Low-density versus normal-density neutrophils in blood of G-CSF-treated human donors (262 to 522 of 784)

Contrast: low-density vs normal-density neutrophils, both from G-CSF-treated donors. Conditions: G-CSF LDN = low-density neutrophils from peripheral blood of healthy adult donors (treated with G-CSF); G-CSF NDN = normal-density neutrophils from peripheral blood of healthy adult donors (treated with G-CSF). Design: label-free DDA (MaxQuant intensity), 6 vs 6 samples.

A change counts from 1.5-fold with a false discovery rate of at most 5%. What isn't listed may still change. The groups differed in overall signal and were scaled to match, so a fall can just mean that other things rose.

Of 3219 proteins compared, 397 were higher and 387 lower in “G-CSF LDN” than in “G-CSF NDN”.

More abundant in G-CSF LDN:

| symbol | protein | factor | same direction in |
| --- | --- | --- | --- |
| HDLBP | Vigilin | 3.7× | 6/6 |
| OSBP | Oxysterol-binding protein 1 | 3.7× | 6/6 |
| SRPRA | Signal recognition particle receptor subunit alpha | 3.7× | 6/6 |
| RPS17 | Small ribosomal subunit protein eS17 | 3.7× | 6/6 |
| RTF2 | Replication termination factor 2 | 3.7× | 6/6 |
| ATP13A1 | Endoplasmic reticulum transmembrane helix translocase | 3.7× | 6/6 |
| RPL35 | Large ribosomal subunit protein uL29 | 3.7× | 6/6 |
| NCAPG | Condensin complex subunit 3 | 3.6× | 6/6 |
| TP53RK | EKC/KEOPS complex subunit TP53RK | 3.6× | 6/6 |
| PXK | PX domain-containing protein kinase-like protein | 3.6× | 6/6 |
| NUP153 | Nuclear pore complex protein Nup153 | 3.5× | 6/6 |
| RPL26L1/RPL26 | Ribosomal protein uL24-like | 3.5× | 6/6 |
| SPART | Spartin | 3.5× | 6/6 |
| SLC25A6/SLC25A4 | ADP/ATP translocase 3 | 3.5× | 6/6 |
| TBL1XR1/TBL1X | F-box-like/WD repeat-containing protein TBL1XR1 | 3.5× | 6/6 |
| RFC4 | Replication factor C subunit 4 | 3.5× | 6/6 |
| UGCG | Ceramide glucosyltransferase | 3.5× | 6/6 |
| RPL30 | Large ribosomal subunit protein eL30 | 3.5× | 6/6 |
| POLD1 | DNA polymerase delta catalytic subunit | 3.4× | 6/6 |
| BCLAF1 | Bcl-2-associated transcription factor 1 | 3.4× | 6/6 |
| EIF3D | Eukaryotic translation initiation factor 3 subunit D | 3.4× | 6/6 |
| TUBB6 | Tubulin beta-6 chain | 3.4× | 6/6 |
| RPL37A/RPL37AP8 | Large ribosomal subunit protein eL43 | 3.4× | 6/6 |
| SNRNP40 | U5 small nuclear ribonucleoprotein 40 kDa protein | 3.4× | 6/6 |
| KRI1 | Protein KRI1 homolog | 3.3× | 6/6 |
| ORC3 | Origin recognition complex subunit 3 | 3.3× | 6/6 |
| CSRP1 | Cysteine and glycine-rich protein 1 | 3.3× | 6/6 |
| SRP68 | Signal recognition particle subunit SRP68 | 3.3× | 6/6 |
| CELF2 | CUGBP Elav-like family member 2 | 3.2× | 6/6 |
| PRDX4 | Peroxiredoxin-4 | 3.2× | 6/6 |
| RPL9 | Large ribosomal subunit protein uL6 | 3.2× | 6/6 |
| RPS13 | Small ribosomal subunit protein uS15 | 3.2× | 6/6 |
| KIF15 | Kinesin-like protein KIF15 | 3.2× | 6/6 |
| MYCBP | c-Myc-binding protein | 3.2× | 6/6 |
| BCCIP | BRCA2 and CDKN1A-interacting protein | 3.2× | 5/5 |
| TIMM44 | Mitochondrial import inner membrane translocase subunit TIM44 | 3.2× | 5/6 |
| RPL13 | Large ribosomal subunit protein eL13 | 3.1× | 6/6 |
| NUP50 | Nuclear pore complex protein Nup50 | 3.1× | 6/6 |
| DDX5 | Probable ATP-dependent RNA helicase DDX5 | 3.1× | 6/6 |
| PDE12 | 2',5'-phosphodiesterase 12 | 3.1× | 6/6 |
| UGDH | UDP-glucose 6-dehydrogenase | 3.1× | 6/6 |
| SNRPG/SNRPGP15 | Small nuclear ribonucleoprotein G | 3× | 6/6 |
| SERBP1 | SERPINE1 mRNA-binding protein 1 | 3× | 6/6 |
| SF3B5 | Splicing factor 3B subunit 5 | 3× | 5/5 |
| RPL21 | Large ribosomal subunit protein eL21 | 3× | 6/6 |
| RPA1 | Replication protein A 70 kDa DNA-binding subunit | 3× | 6/6 |
| CHMP1A | Charged multivesicular body protein 1a | 3× | 6/6 |
| PDXDC1/PDXDC2P | Pyridoxal-dependent decarboxylase domain-containing protein 1 | 3× | 6/6 |
| MTREX | Exosome RNA helicase MTR4 | 3× | 6/6 |
| PABPC4 | Polyadenylate-binding protein 4 | 3× | 6/6 |
| RPS24 | Small ribosomal subunit protein eS24 | 3× | 6/6 |
| IKZF1 | DNA-binding protein Ikaros | 2.9× | 6/6 |
| OAT | Ornithine aminotransferase, mitochondrial | 2.9× | 6/6 |
| SMC2 | Structural maintenance of chromosomes protein 2 | 2.9× | 6/6 |
| ARFGEF1 | Brefeldin A-inhibited guanine nucleotide-exchange protein 1 | 2.9× | 6/6 |
| RPL12 | Large ribosomal subunit protein uL11 | 2.9× | 6/6 |
| RPL4 | Large ribosomal subunit protein uL4 | 2.9× | 6/6 |
| RPS3 | Small ribosomal subunit protein uS3 | 2.9× | 6/6 |
| RBBP7 | Histone-binding protein RBBP7 | 2.9× | 6/6 |
| THOC6 | THO complex subunit 6 | 2.8× | 6/6 |
| NACA | Nascent polypeptide-associated complex subunit alpha | 2.8× | 5/6 |
| WTAP | Pre-mRNA-splicing regulator WTAP | 2.8× | 6/6 |
| SEC23B | Protein transport protein Sec23B | 2.8× | 6/6 |
| SSR1 | Translocon-associated protein subunit alpha | 2.8× | 6/6 |
| HDAC2 | Histone deacetylase 2 | 2.8× | 6/6 |
| EIF3F | Eukaryotic translation initiation factor 3 subunit F | 2.8× | 6/6 |
| IPO4 | Importin-4 | 2.8× | 6/6 |
| TPMT | Thiopurine S-methyltransferase | 2.8× | 5/6 |
| RACK1 | Small ribosomal subunit protein RACK1 | 2.8× | 6/6 |
| YBX1 | Y-box-binding protein 1 | 2.8× | 6/6 |
| RFC2 | Replication factor C subunit 2 | 2.8× | 6/6 |
| TOP2B | DNA topoisomerase 2-beta | 2.8× | 6/6 |
| RPL28 | Large ribosomal subunit protein eL28 | 2.7× | 6/6 |
| CTR9 | RNA polymerase-associated protein CTR9 homolog | 2.7× | 6/6 |
| RPS15A | Small ribosomal subunit protein uS8 | 2.7× | 6/6 |
| PUF60 | Poly(U)-binding-splicing factor PUF60 | 2.7× | 6/6 |
| FKBP4 | Peptidyl-prolyl cis-trans isomerase FKBP4 | 2.7× | 6/6 |
| TRRAP | Transformation/transcription domain-associated protein | 2.7× | 6/6 |
| CHD4 | Chromodomain-helicase-DNA-binding protein 4 | 2.7× | 6/6 |
| RPS11 | Small ribosomal subunit protein uS17 | 2.7× | 6/6 |
| RPS26/RPS26P11 | Small ribosomal subunit protein eS26 | 2.7× | 6/6 |
| RPS18 | Small ribosomal subunit protein uS13 | 2.7× | 6/6 |
| U2SURP | U2 snRNP-associated SURP motif-containing protein | 2.7× | 6/6 |
| PGAM5 | Serine/threonine-protein phosphatase PGAM5, mitochondrial | 2.7× | 5/5 |
| RPS8 | Small ribosomal subunit protein eS8 | 2.7× | 6/6 |
| PAF1 | RNA polymerase II-associated factor 1 homolog | 2.7× | 6/6 |
| HYOU1 | Hypoxia up-regulated protein 1 | 2.7× | 6/6 |
| GLG1 | Golgi apparatus protein 1 | 2.7× | 6/6 |
| MRTO4 | mRNA turnover protein 4 homolog | 2.7× | 6/6 |
| RPLP0/RPLP0P6 | Large ribosomal subunit protein uL10 | 2.7× | 6/6 |
| RPS25 | Small ribosomal subunit protein eS25 | 2.7× | 6/6 |
| HSPH1 | Heat shock protein 105 kDa | 2.7× | 6/6 |
| NSUN2 | RNA cytosine C(5)-methyltransferase NSUN2 | 2.7× | 6/6 |
| PRIM1 | DNA primase small subunit | 2.6× | 6/6 |
| RPL10A | Large ribosomal subunit protein uL1 | 2.6× | 6/6 |
| SNRPB2 | U2 small nuclear ribonucleoprotein B'' | 2.6× | 5/6 |
| RPS16 | Small ribosomal subunit protein uS9 | 2.6× | 6/6 |
| RPL13A/RPL13AP3 | Large ribosomal subunit protein uL13 | 2.6× | 6/6 |
| SYMPK | Symplekin | 2.6× | 6/6 |
| NDUFS2 | NADH dehydrogenase [ubiquinone] iron-sulfur protein 2, mitochondrial | 2.6× | 6/6 |
| SRP72 | Signal recognition particle subunit SRP72 | 2.6× | 6/6 |
| PCNA | Proliferating cell nuclear antigen | 2.6× | 6/6 |
| MRPL46 | Large ribosomal subunit protein mL46 | 2.6× | 6/6 |
| BAG4 | BAG family molecular chaperone regulator 4 | 2.6× | 5/5 |
| TCERG1 | Transcription elongation regulator 1 | 2.6× | 6/6 |
| BCAT1 | Branched-chain-amino-acid aminotransferase, cytosolic | 2.5× | 5/5 |
| XRN1 | 5'-3' exoribonuclease 1 | 2.5× | 3/3 |
| NCL | Nucleolin | 2.5× | 6/6 |
| TIMM50 | Mitochondrial import inner membrane translocase subunit TIM50 | 2.5× | 6/6 |
| ZNF638 | Zinc finger protein 638 | 2.5× | 6/6 |
| SDF2L1 | Stromal cell-derived factor 2-like protein 1 | 2.5× | 6/6 |
| SEC61A1 | Protein transport protein Sec61 subunit alpha isoform 1 | 2.5× | 6/6 |
| PRPF6 | Pre-mRNA-processing factor 6 | 2.5× | 6/6 |
| RPL15 | Large ribosomal subunit protein eL15 | 2.5× | 6/6 |
| CUL4A | Cullin-4A | 2.5× | 6/6 |
| RPS9 | Small ribosomal subunit protein uS4 | 2.5× | 6/6 |
| VRK1 | Serine/threonine-protein kinase VRK1 | 2.5× | 6/6 |
| RPL7 | Large ribosomal subunit protein uL30 | 2.5× | 6/6 |
| CPT1A | Carnitine O-palmitoyltransferase 1, liver isoform | 2.4× | 6/6 |
| DCPS | m7GpppX diphosphatase | 2.4× | 6/6 |
| NUDC | Nuclear migration protein nudC | 2.4× | 6/6 |
| CRELD2 | Protein disulfide isomerase CRELD2 | 2.4× | 6/6 |
| NAA15 | N-alpha-acetyltransferase 15, NatA auxiliary subunit | 2.4× | 5/6 |
| MTX1 | Metaxin-1 | 2.4× | 6/6 |
| RPL23A | Large ribosomal subunit protein uL23 | 2.4× | 6/6 |
| SND1 | Staphylococcal nuclease domain-containing protein 1 | 2.4× | 6/6 |
| FASN | Fatty acid synthase | 2.4× | 6/6 |
| SEC61B | Protein transport protein Sec61 subunit beta | 2.4× | 6/6 |
| SRP54 | Signal recognition particle subunit SRP54 | 2.4× | 6/6 |
| DNAJB11 | DnaJ homolog subfamily B member 11 | 2.4× | 6/6 |
| SMARCA5 | SWI/SNF-related matrix-associated actin-dependent regulator of chromatin subfamily A member 5 | 2.4× | 6/6 |

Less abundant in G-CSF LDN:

| gene | protein | factor | same direction in |
| --- | --- | --- | --- |
| PTPRC | Receptor-type tyrosine-protein phosphatase C | 3.8× | 6/6 |
| LIMD2 | LIM domain-containing protein 2 | 3.8× | 6/6 |
| LRG1 | Leucine-rich alpha-2-glycoprotein | 3.8× | 6/6 |
| CTBS | Di-N-acetylchitobiase | 3.8× | 6/6 |
| MMP8 | Neutrophil collagenase | 3.8× | 6/6 |
| SYNE1 | Nesprin-1 | 3.8× | 6/6 |
| SDCBP | Syntenin-1 | 3.8× | 6/6 |
| MYH14 | Myosin-14 | 3.7× | 6/6 |
| TBXAS1 | Thromboxane-A synthase | 3.7× | 6/6 |
| S100A12 | Protein S100-A12 | 3.7× | 6/6 |
| CLIP1 | CAP-Gly domain-containing linker protein 1 | 3.7× | 5/5 |
| SIGLEC9 | Sialic acid-binding Ig-like lectin 9 | 3.7× | 6/6 |
| CHP1 | Calcineurin B homologous protein 1 | 3.6× | 5/5 |
| PRKAG1 | 5'-AMP-activated protein kinase subunit gamma-1 | 3.6× | 4/4 |
| GDI1 | Rab GDP dissociation inhibitor alpha | 3.6× | 6/6 |
| CYB5R4 | Cytochrome b5 reductase 4 | 3.6× | 6/6 |
| PRKACA | cAMP-dependent protein kinase catalytic subunit alpha | 3.6× | 6/6 |
| PICALM | Phosphatidylinositol-binding clathrin assembly protein | 3.5× | 6/6 |
| MAP4K4 | Mitogen-activated protein kinase kinase kinase kinase 4 | 3.5× | 4/4 |
| CD93 | Complement component C1q receptor | 3.5× | 6/6 |
| LYN | Tyrosine-protein kinase Lyn | 3.5× | 6/6 |
| MOB3A | MOB kinase activator 3A | 3.4× | 6/6 |
| DOCK5 | Dedicator of cytokinesis protein 5 | 3.4× | 6/6 |
| NEK9 | Serine/threonine-protein kinase Nek9 | 3.4× | 6/6 |
| STK4 | Serine/threonine-protein kinase 4 | 3.4× | 6/6 |
| ENPP4 | Bis(5'-adenosyl)-triphosphatase ENPP4 | 3.4× | 6/6 |
| POR | NADPH--cytochrome P450 reductase | 3.3× | 6/6 |
| NCF2 | Neutrophil cytosol factor 2 | 3.3× | 6/6 |
| SLCO4C1 | Solute carrier organic anion transporter family member 4C1 | 3.3× | 3/3 |
| SLC25A24 | Mitochondrial adenyl nucleotide antiporter SLC25A24 | 3.3× | 6/6 |
| UPP1 | Uridine phosphorylase 1 | 3.3× | 5/5 |
| TOR4A | Torsin-4A | 3.3× | 6/6 |
| LAMTOR5 | Ragulator complex protein LAMTOR5 | 3.3× | 6/6 |
| GPAT3 | Glycerol-3-phosphate acyltransferase 3 | 3.2× | 3/3 |
| GTPBP1 | GTP-binding protein 1 | 3.2× | 5/6 |
| OSCAR | Osteoclast-associated immunoglobulin-like receptor | 3.2× | 6/6 |
| B2M | Beta-2-microglobulin | 3.2× | 6/6 |
| QSOX1 | Sulfhydryl oxidase 1 | 3.2× | 6/6 |
| RENBP | N-acylglucosamine 2-epimerase | 3.2× | 6/6 |
| VAPA | Vesicle-associated membrane protein-associated protein A | 3.2× | 6/6 |
| ICAM3 | Intercellular adhesion molecule 3 | 3.2× | 6/6 |
| CD177 | CD177 antigen | 3.1× | 6/6 |
| ITGB2 | Integrin beta-2 | 3.1× | 6/6 |
| PREX1 | Phosphatidylinositol 3,4,5-trisphosphate-dependent Rac exchanger 1 protein | 3.1× | 6/6 |
| LCN2 | Neutrophil gelatinase-associated lipocalin | 3.1× | 6/6 |
| PARP9 | Protein mono-ADP-ribosyltransferase PARP9 | 3.1× | 5/5 |
| CYTH1 | Cytohesin-1 | 3.1× | 5/5 |
| HLA-E | HLA class I histocompatibility antigen, alpha chain E | 3.1× | 4/5 |
| LAMTOR2 | Ragulator complex protein LAMTOR2 | 3.1× | 5/5 |
| PYGL | Glycogen phosphorylase, liver form | 3.1× | 6/6 |
| P2RY13 | P2Y purinoceptor 13 | 3.1× | 5/5 |
| DBI | Acyl-CoA-binding protein | 3.1× | 6/6 |
| S100A11 | Protein S100-A11 | 3× | 6/6 |
| TMEM43 | Transmembrane protein 43 | 3× | 6/6 |
| GNAS | Guanine nucleotide-binding protein G(s) subunit alpha isoforms short | 3× | 6/6 |
| PEX11B | Peroxisomal membrane protein 11B | 3× | 6/6 |
| AZU1 | Azurocidin | 3× | 6/6 |
| SERPINB2 | Plasminogen activator inhibitor 2 | 3× | 3/3 |
| ACOX1 | Peroxisomal acyl-coenzyme A oxidase 1 | 2.9× | 6/6 |
| PPP4R1 | Serine/threonine-protein phosphatase 4 regulatory subunit 1 | 2.9× | 5/6 |
| FGD3 | FYVE, RhoGEF and PH domain-containing protein 3 | 2.9× | 6/6 |
| PTPRE | Receptor-type tyrosine-protein phosphatase epsilon | 2.9× | 6/6 |
| PPP3R1 | Calcineurin subunit B type 1 | 2.9× | 4/4 |
| PPIP5K2 | Inositol hexakisphosphate and diphosphoinositol-pentakisphosphate kinase 2 | 2.9× | 6/6 |
| TGFB1 | Transforming growth factor beta-1 proprotein | 2.9× | 5/5 |
| PADI4 | Protein-arginine deiminase type-4 | 2.8× | 6/6 |
| PGLYRP1 | Peptidoglycan recognition protein 1 | 2.8× | 6/6 |
| TP53I11 | Tumor protein p53-inducible protein 11 | 2.8× | 5/5 |
| CAPG | Macrophage-capping protein | 2.8× | 6/6 |
| CDA | Cytidine deaminase | 2.8× | 6/6 |
| DGKA | Diacylglycerol kinase alpha | 2.8× | 6/6 |
| CCDC88B | Coiled-coil domain-containing protein 88B | 2.8× | 6/6 |
| LST1 | Leukocyte-specific transcript 1 protein | 2.8× | 4/4 |
| RPS6KA3 | Ribosomal protein S6 kinase alpha-3 | 2.8× | 6/6 |
| PXN | Paxillin | 2.8× | 6/6 |
| PLEC | Plectin | 2.7× | 6/6 |
| HP/HPR | Haptoglobin | 2.7× | 6/6 |
| NRBP1 | Nuclear receptor-binding protein | 2.7× | 6/6 |
| GNG10/DNAJC25 | Guanine nucleotide-binding protein G(I)/G(S)/G(O) subunit gamma-10 | 2.7× | 5/5 |
| PRCP | Lysosomal Pro-X carboxypeptidase | 2.7× | 6/6 |
| PHKA2 | Phosphorylase b kinase regulatory subunit alpha, liver isoform | 2.7× | 5/6 |
| LTA4H | Leukotriene A-4 hydrolase | 2.7× | 6/6 |
| HSPA1B/HSPA1A | Heat shock 70 kDa protein 1B | 2.7× | 6/6 |
| MBOAT7 | Membrane-bound acylglycerophosphatidylinositol O-acyltransferase MBOAT7 | 2.7× | 6/6 |
| MAP3K2/MAP3K3 | Mitogen-activated protein kinase kinase kinase 2 | 2.7× | 6/6 |
| PRKCB | Protein kinase C beta type | 2.7× | 6/6 |
| ARHGAP25 | Rho GTPase-activating protein 25 | 2.7× | 6/6 |
| DYSF | Dysferlin | 2.7× | 6/6 |
| PPM1F | Protein phosphatase 1F | 2.6× | 5/5 |
| PLSCR1 | Phospholipid scramblase 1 | 2.6× | 6/6 |
| NIBAN1 | Protein Niban 1 | 2.6× | 6/6 |
| ACSL1 | Long-chain-fatty-acid--CoA ligase 1 | 2.6× | 6/6 |
| HOOK3 | Protein Hook homolog 3 | 2.6× | 6/6 |
| HCK | Tyrosine-protein kinase HCK | 2.6× | 6/6 |
| HSDL2 | Hydroxysteroid dehydrogenase-like protein 2 | 2.6× | 5/5 |
| FMNL1 | Formin-like protein 1 | 2.6× | 6/6 |
| TNFAIP2 | Tumor necrosis factor alpha-induced protein 2 | 2.6× | 6/6 |
| PRKAR1A | cAMP-dependent protein kinase type I-alpha regulatory subunit | 2.6× | 6/6 |
| CYBB | NADPH oxidase 2 | 2.6× | 6/6 |
| TPM4 | Tropomyosin alpha-4 chain | 2.6× | 6/6 |
| SLC2A3/SLC2A14 | Solute carrier family 2, facilitated glucose transporter member 3 | 2.5× | 6/6 |
| NRBF2 | Nuclear receptor-binding factor 2 | 2.5× | 5/5 |
| S100A9 | Protein S100-A9 | 2.5× | 6/6 |
| RPS6KA1 | Ribosomal protein S6 kinase alpha-1 | 2.5× | 6/6 |
| EHD1 | EH domain-containing protein 1 | 2.5× | 6/6 |
| ATP6V1C1 | V-type proton ATPase subunit C 1 | 2.5× | 6/6 |
| ASAH1 | Acid ceramidase | 2.5× | 6/6 |
| VIM | Vimentin | 2.5× | 6/6 |
| LYZ | Lysozyme C | 2.5× | 5/6 |
| FKBP15 | FK506-binding protein 15 | 2.4× | 6/6 |
| S100P | Protein S100-P | 2.4× | 6/6 |
| LCP1 | Plastin-2 | 2.4× | 6/6 |
| ALOX5 | Polyunsaturated fatty acid 5-lipoxygenase | 2.4× | 6/6 |
| ANKRD44 | Serine/threonine-protein phosphatase 6 regulatory ankyrin repeat subunit B | 2.4× | 6/6 |
| NUCB1 | Nucleobindin-1 | 2.4× | 6/6 |
| KIF13A | Kinesin-like protein KIF13A | 2.4× | 6/6 |
| TPM3 | Tropomyosin alpha-3 chain | 2.4× | 6/6 |
| ACAP2 | Arf-GAP with coiled-coil, ANK repeat and PH domain-containing protein 2 | 2.4× | 6/6 |
| MANBA | Beta-mannosidase | 2.4× | 4/4 |
| LILRB2 | Leukocyte immunoglobulin-like receptor subfamily B member 2 | 2.4× | 6/6 |
| PPP3CA | Protein phosphatase 3 catalytic subunit alpha | 2.4× | 6/6 |
| MYADM | Myeloid-associated differentiation marker | 2.4× | 6/6 |
| ROCK1 | Rho-associated protein kinase 1 | 2.3× | 6/6 |
| RASSF2 | Ras association domain-containing protein 2 | 2.3× | 5/6 |
| HK3 | Hexokinase-3 | 2.3× | 6/6 |
| ANO10 | Anoctamin-10 | 2.3× | 6/6 |
| PADI2 | Protein-arginine deiminase type-2 | 2.3× | 6/6 |
| CD59 | CD59 glycoprotein | 2.3× | 6/6 |
| COTL1 | Coactosin-like protein | 2.3× | 6/6 |
| FKBP1A | Peptidyl-prolyl cis-trans isomerase FKBP1A | 2.3× | 6/6 |